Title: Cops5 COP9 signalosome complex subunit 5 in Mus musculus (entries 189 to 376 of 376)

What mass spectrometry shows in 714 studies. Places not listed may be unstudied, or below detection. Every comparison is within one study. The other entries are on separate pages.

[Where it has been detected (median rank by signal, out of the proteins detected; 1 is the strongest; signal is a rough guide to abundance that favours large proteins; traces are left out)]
- skin; rank 1700 of 5500 (2 studies, 1600 to 1900)
- bone marrow-derived macrophages; rank 1700 of 5600 (10 studies, middle half 1600 to 1900)
- heart; rank 1500 of 3900 (27 studies, middle half 950 to 1700)
- spleen; rank 1900 of 6600 (11 studies, middle half 1700 to 2100)
- C2C12 myotubes; rank 1400 of 3700 (4 studies, 1300 to 2100)
- stomach; rank 2100 of 7700 (3 studies, 1800 to 2100)
- kidney; rank 1800 of 5500 (20 studies, middle half 1500 to 1900)
- primary myoblasts; rank 1700 of 5000 (2 studies, 980 to 2400)
- saliva; rank 1300 of 2700 (1 study)
- preosteoclasts; rank 1800 of 5600 (1 study)
- mini-oocytes; rank 1900 of 6000 (1 study)
- fibroblasts; rank 1900 of 6400 (2 studies, 950 to 2900)
- GT1-7 cells; rank 1500 of 3700 (1 study)
- C2C12 myoblasts; rank 1000 of 1700 (1 study)
- marginal zone B cells; rank 1700 of 4900 (1 study)
- splenic marginal zone B cells; rank 1700 of 4900 (1 study)
- muscle stem cells; rank 1900 of 5900 (2 studies, 1200 to 2500)
- Th17 cells; rank 1700 of 4600 (2 studies, 1500 to 1800)
- Hoxb8-derived macrophages; rank 1800 of 5100 (2 studies, 1400 to 2100)
- hematopoietic progenitor cells; rank 2000 of 6600 (1 study)
- hematopoietic stem cells; rank 1800 of 5100 (2 studies, 1100 to 2500)
- spinal cord macrophages; rank 2300 of 8400 (1 study)
- Hoxb8-derived neutrophils; rank 1600 of 3900 (1 study)
- subcutaneous white adipose tissue; rank 2000 of 6100 (3 studies, 1400 to 2900)
- flexor digitorum brevis muscle; rank 1000 of 1700 (1 study)
- pre-B cells; rank 1400 of 3000 (2 studies, 980 to 1800)
- brown adipose tissue; rank 1700 of 4600 (9 studies, middle half 1700 to 2000)
- left ventricle; rank 1800 of 4900 (4 studies, 1500 to 2000)
- nucleus accumbens; rank 1100 of 1900 (3 studies, 960 to 1100)
- colon (Mus musculus with Citrobacter rodentium); rank 1700 of 4700 (1 study)
- mIMCD-3 cells; rank 1800 of 5100 (2 studies, 1800 to 1900)
- naive CD4+ T cells; rank 1500 of 3500 (2 studies, 1300 to 1700)
- AML cells; rank 1900 of 5600 (1 study)
- right ventricle; rank 1800 of 4900 (3 studies, 1600 to 2000)
- cortical projection neurons; rank 970 of 1400 (1 study)
- Paneth cells (Mus musculus with Salmonella enterica); rank 1800 of 4600 (1 study)
- circle of Willis; rank 1600 of 4000 (1 study)
- cecum; rank 1700 of 4200 (1 study)
- B cells; rank 2200 of 6800 (2 studies, 1600 to 2700)
- aorta; rank 1700 of 4000 (4 studies, 1200 to 2600)
- tibialis anterior muscle; rank 1200 of 2000 (3 studies, 1100 to 1700)
- brain endothelial cells; rank 1900 of 4900 (4 studies, 1800 to 2800)
- splenic red pulp macrophages; rank 2100 of 6400 (1 study)
- triceps brachii muscle; rank 1200 of 2000 (1 study)
- quadriceps muscle; rank 1500 of 3100 (3 studies, 1200 to 2000)
- Pfa1 embryonic fibroblasts; rank 1200 of 1900 (1 study)
- lung tumor-derived cells; rank 1200 of 2000 (1 study)
- reprogrammed hepatocytes; rank 1700 of 3800 (1 study)
- medial prefrontal cortex; rank 1300 of 2400 (1 study)
- Paneth cells; rank 1800 of 4600 (1 study)
- bone marrow neutrophils; rank 1700 of 4000 (3 studies, 1700 to 2500)
- peritoneal exudate cells; rank 1900 of 4700 (1 study)
- liver; rank 1900 of 5000 (76 studies, middle half 1500 to 2300)
- 3T3-L1 adipocytes; rank 1500 of 3000 (1 study)
- T-cell blasts; rank 1800 of 4100 (1 study)
- activated T cells; rank 1300 of 2300 (1 study)
- colon; rank 1700 of 3700 (10 studies, middle half 1400 to 2000)
- sperm; rank 1900 of 4600 (2 studies, 1600 to 2200)
- CT26 cells; rank 1300 of 2100 (1 study)
- cardiomyocytes; rank 2100 of 5800 (2 studies, 1100 to 3200)
- distal colon; rank 2200 of 6000 (1 study)
- back skin; rank 1700 of 3600 (1 study)
- EpH4 cells; rank 1200 of 1800 (1 study)
- forepaw; rank 1700 of 3500 (1 study)
- heart infarct border zone; rank 1600 of 2900 (1 study)
- prostate; rank 1600 of 3100 (2 studies)
- intestinal organoids; rank 2000 of 4600 (3 studies, 1800 to 2200)
- activated CD4+ T cells; rank 2100 of 4800 (1 study)
- gastric epithelial cells; rank 2000 of 4400 (1 study)
- bone marrow monocytes; rank 1900 of 4100 (1 study)
- naive CD8+ T cells; rank 2100 of 4700 (2 studies, 2000 to 2100)
- mast cells; rank 2400 of 6600 (1 study)
- motor cortex; rank 1400 of 2100 (1 study)
- fetal liver HSPCs; rank 1800 of 3800 (1 study)
- ileum; rank 2400 of 6100 (1 study)
- γδT17 cells; rank 2400 of 6100 (1 study)
- TtT/GF cells; rank 1400 of 2000 (1 study)
- bone marrow inflammatory monocytes; rank 2500 of 6700 (1 study)
- glomerular endothelial cells; rank 2000 of 4000 (1 study)
- glomerulus; rank 2000 of 4200 (3 studies, 1400 to 2600)
- J774A.1 cells; rank 2400 of 5900 (1 study)
- proximal colon; rank 2400 of 5900 (1 study)
- mesangial cells; rank 1900 of 3500 (1 study)
- MH22a cells; rank 2600 of 6300 (1 study)
- RAW264.7 cells; rank 2300 of 5300 (3 studies, 1300 to 3100)
- small intestine; rank 2500 of 6000 (2 studies)
- immortalized bone marrow-derived macrophages; rank 2300 of 5100 (3 studies, 1300 to 2800)
- forearm bone; rank 2600 of 6400 (1 study)
- colon epithelial cells; rank 2500 of 5800 (4 studies, 1200 to 2900)
- calvaria; rank 2200 of 4600 (1 study)
- intestine; rank 3000 of 7800 (2 studies, 2300 to 3600)
- alveolar type 2 cells; rank 2000 of 3700 (1 study)
- synovial fluid cells; rank 1900 of 3100 (1 study)
- liver endothelial cells; rank 2200 of 4100 (1 study)
- granulosa cells; rank 1900 of 3200 (1 study)
- superior mesenteric artery; rank 1700 of 2400 (1 study)
- alveolar macrophages; rank 2200 of 4000 (1 study)
- pelvis; rank 2800 of 6100 (1 study)
- femur; rank 2800 of 6200 (1 study)
- Y1 cells; rank 2100 of 3400 (1 study)
- submandibular gland; rank 2300 of 3900 (1 study)
- cortical GFP-negative cells; rank 2300 of 3900 (2 studies, 1900 to 2700)
- hepatocytes; rank 2600 of 4900 (4 studies, 980 to 3700)
- blood myeloid cells; rank 2900 of 6000 (1 study)
- small intestine epithelium; rank 2700 of 4900 (1 study)
- sublingual gland; rank 2400 of 3900 (1 study)
- intestinal epithelial cells; rank 3300 of 7300 (1 study)
- blood basophils; rank 2500 of 3700 (1 study)
- dentate gyrus; rank 2800 of 4700 (1 study)
- liver-recruited macrophages; rank 3000 of 4600 (1 study)
- hepatoma cells; rank 4800 of 8600 (1 study)

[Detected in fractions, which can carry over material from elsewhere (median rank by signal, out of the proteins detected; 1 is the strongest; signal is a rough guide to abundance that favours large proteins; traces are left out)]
- hippocampus, cytosol; rank 710 of 7800 (1 study)
- gastrocnemius muscle, soluble fraction; rank 560 of 4300 (1 study)
- cerebral cortex, cytosol; rank 810 of 8200 (1 study)
- cancer-associated fibroblasts, culture medium; rank 520 of 3400 (1 study)
- Engelbreth-Holm-Swarm sarcoma, extracellular matrix; rank 430 of 1600 (1 study)
- brain microvessels, microvascular fragments; rank 1100 of 9100 (1 study)
- cortical cultures, culture medium (Mus musculus with Human alphaherpesvirus 1); rank 600 of 2600 (1 study)
- brain and spinal cord, myelin; rank 800 of 4400 (1 study)
- cortical neuron neurites, neurites; rank 820 of 4500 (1 study)
- brain endothelial cells, culture medium; rank 580 of 2000 (1 study)
- C2C12 cells, cytoplasm; rank 1100 of 6900 (1 study)
- astrocytes, culture medium; rank 790 of 3400 (1 study)
- cortical neuron soma, soma; rank 1100 of 5800 (1 study)
- MH-S cells, extracellular vesicles; rank 950 of 4300 (1 study)
- cortical cultures, culture medium; rank 730 of 2500 (1 study)
- small intestinal epithelial cells, cytosol; rank 1000 of 4900 (1 study)
- cerebral cortex, synaptosomes; rank 1400 of 8100 (1 study)
- bone marrow, cytoplasm; rank 1300 of 7300 (1 study)
- embryonic stem cells, cytosol; rank 910 of 3300 (1 study)
- retina photoreceptor segments, photoreceptor segments; rank 870 of 3000 (1 study)
- cerebral cortex, synaptoneurosomes; rank 1500 of 8600 (1 study)
- retina outer nuclear layer, outer nuclear layer; rank 920 of 3200 (1 study)
- hippocampus, synaptosomes; rank 1400 of 6600 (2 studies, 1200 to 1500)
- liver, cytoplasm; rank 1500 of 6600 (1 study)
- stem cells, chromatin; rank 1200 of 4300 (1 study)
- embryonic stem cells, nucleus; rank 1200 of 4200 (1 study)
- heart, membranes; rank 1400 of 4900 (1 study)
- lung, nuclear extract; rank 1700 of 7400 (1 study)
- embryonic stem cells, chromatin; rank 1800 of 7900 (1 study)
- gonadal white adipocytes, culture medium; rank 1800 of 6900 (1 study)
- striatum, synaptosomes; rank 1900 of 7800 (1 study)

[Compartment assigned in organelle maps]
- cytoplasm; liver

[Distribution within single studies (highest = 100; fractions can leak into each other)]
- metaphase II oocytes 100, 1-cell embryo 95, germinal vesicle oocytes 92, 2-cell embryo 89, down to blastocyst 34
- thymus 100, spleen 66, lung 16, kidney 10
- 4-cell embryo 100, MII oocytes 99, 8-cell embryo 99, late 2-cell embryo 91, down to blastocyst 43
- brain 100, liver 67, kidney 56
- skeletal muscle 100, brain 93, heart 63, subcutaneous white adipose tissue 60, down to small intestine 22
- sciatic nerve 100, dorsal spinal cord 89, dorsal root ganglion 52, paw skin 28
- fractions of neural stem cells: cytosol 100, whole 66, nucleus 44
- fractions of 4T1 cells: 2800 g pellet 100, large extracellular vesicles 64, small extracellular vesicles 38, blebbisomes 36, down to motile vesicles 13

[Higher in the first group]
- secreted proteins in concentrated culture supernatant of mouse 9091 pancreatic cancer cells; trametinib plus nintedanib (3 days) vs untreated: 1.7-fold (n=3)
- B cells purified from lymph nodes of adult C57BL/6 mice; anti-IgM (40 h) vs naive: 1.6-fold (n=3)
- B cells purified from lymph nodes of adult C57BL/6 mice; anti-IgM + anti-CD40 (40 h) vs naive: 1.6-fold (n=3)
- heart tissue of mice; heterozygous Chchd10 mutant knock-in vs wild type: 1.3-fold (n=4)
- kidney of adult mice; unilateral ureteral obstruction vs sham operation: 1.9-fold (n=5)
- whole lenses of postnatal day 1 C57BL/6J mice vs whole lenses of embryonic day 15.5 C57BL/6J mice; postnatal day 1 vs embryonic day 15.5, wild type: 1.6-fold (n=3)
- whole lenses of postnatal day 30 C57BL/6J mice vs whole lenses of postnatal day 1 C57BL/6J mice; postnatal day 30 vs postnatal day 1, wild type: 1.4-fold (n=3)
- mouse NIH-3T3 fibroblasts; valinomycin with oleic acid vs valinomycin alone: quantified only in Valinomycin + oleic acid (n=3)
- oocytes isolated from mouse ovaries; postnatal day 15 vs day 10: 1.6-fold (n=6)

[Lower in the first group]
- blastocysts from C57BL/6J female x PWK/PhJ male mice, cultured in vitro from 8-cell embryos vs full-grown oocytes of C57BL/6J female mice; blastocyst vs full-grown oocyte: 3.9-fold (n=2)
- single pre-implantation mouse embryos; mTOR inhibitor (5 days) vs normal E4.5: 1.6-fold (n=4)
- EpCAM+ colonic epithelial cells sorted from distal colon of C57BL/6 mice; wild-type C. rodentium-attached cells (6 dpi) vs uninfected: 1.3-fold (n=3)
- EpCAM+ colonic epithelial cells sorted from distal colon of C57BL/6 mice; CRM12 C. rodentium-attached cells (6 dpi) vs uninfected: 1.3-fold (n=3)
- mouse embryonic fibroblasts and early iPSC colonies during reprogramming with Yamanaka factors; CYLD-deficient vs wild-type, day 3 of reprogramming: 2-fold (n=3)
- mouse embryonic fibroblasts and early iPSC colonies during reprogramming with Yamanaka factors; CYLD-deficient vs wild-type, day 4 of reprogramming: 2.2-fold (n=3)
- gastrocnemius muscle of adult male mice; COX10 knockout vs wild type: 1.6-fold (n=3)
- matrix vesicles isolated from extracellular matrix of MC3T3-E1 mouse osteoblast cultures; day 21 vs day 7 of osteogenic differentiation: 1.9-fold (n=3)
- allograft tumors of mouse melanoma cells grown in C57BL/6 mice; Ndufs4 knockout vs non-targeting control: 1.3-fold (n=4)
- oocyte-like cells (mini-oocytes) induced in culture from mouse embryonic stem cells vs fully grown oocytes collected from ovaries of mice; 4F mini-oocytes (day 21) vs in vivo fully grown oocytes: 2.6-fold (n=3)
- oocyte-like cells (mini-oocytes) induced in culture from mouse embryonic stem cells vs fully grown oocytes collected from ovaries of mice; 8F mini-oocytes (day 21) vs in vivo fully grown oocytes: 2.3-fold (n=3)
- triceps muscle of mice; exercise training vs sedentary: 1.8-fold (n=5)

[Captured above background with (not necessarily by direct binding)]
- streptavidin pull-downs of biotin-tetrazine clicked proteins from mouse DC2.4 dendritic cells; 10 µM sterculic acid vs vehicle, both after 100 ng/mL LPS for 24 h: 2.1-fold (n=3)
- streptavidin pull-downs from L3-L5 dorsal root ganglia of adult mice fed biotin water; Advillin-Cre TurboID vs Cre-negative control, both given biotin water: quantified only in TurboID neurons (n=8)
- pull-downs with biotinylated peptides from sciatic nerve axoplasm of mice; R3 peptide pull-down vs A3 control peptide pull-down: quantified only in R3 peptide (n=3)

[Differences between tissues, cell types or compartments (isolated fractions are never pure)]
- extracellular vesicles from mouse 4T1 breast cancer cells; MoVes vs small EVs: 2.6-fold lower (n=3)
- extracellular vesicles from mouse 4T1 breast cancer cells; MoVes vs large EVs: 5.3-fold lower (n=3)
- Mus musculus; brain capillary fraction vs whole brain lysate: 3.6-fold lower (n=4)
- Mus musculus; isolated brain endothelial cells vs full brain tissue: 2.6-fold lower (n=4)
- Mus musculus; GFP-positive interneurons vs GFP-negative cells, both sham: 1.7-fold higher (n=6)
- Mus musculus; dorsal spinal cord vs dorsal root ganglia: 1.7-fold higher (n=6)
- Mus musculus; kidney vs brain: 1.8-fold lower (n=2)
- Mus musculus; liver vs brain: 1.5-fold lower (n=2)
- mouse neural stem cells; nucleus vs cytosol: 2.1-fold lower (n=4)
- Mus musculus; sorted mast cells vs total peritoneal exudate cells: 1.8-fold higher (n=6)
- Mus musculus T-cell blasts; TIS vs parental cell lysate: 5.2-fold lower (n=3)
- Mus musculus T-cell blasts; exosomes vs parental cell lysate: 2.9-fold higher (n=3)

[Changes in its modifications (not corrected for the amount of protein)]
- S284 phosphorylation (O35864): hippocampus of adult male C57BL/6N mice; pilocarpine-induced status epilepticus vs mock treatment, both 4 h after, diazepam given to both: 1.7-fold higher (n=4)